**Danio rerio itm2ba (Integral membrane protein 2)**

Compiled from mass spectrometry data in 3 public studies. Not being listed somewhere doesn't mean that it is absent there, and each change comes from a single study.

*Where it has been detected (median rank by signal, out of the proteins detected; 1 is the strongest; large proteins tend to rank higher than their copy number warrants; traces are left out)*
PAC2 cells; no. 2900 of 6400 (1 study)
larval trunk; no. 3200 of 5700 (1 study)
atrium; no. 3600 of 5300 (1 study)

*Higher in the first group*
day 28 (late stationary phase) vs day 4 (early exponential phase), in zebrafish PAC2 embryonic cell line cultured cells: 1.9x (n=3)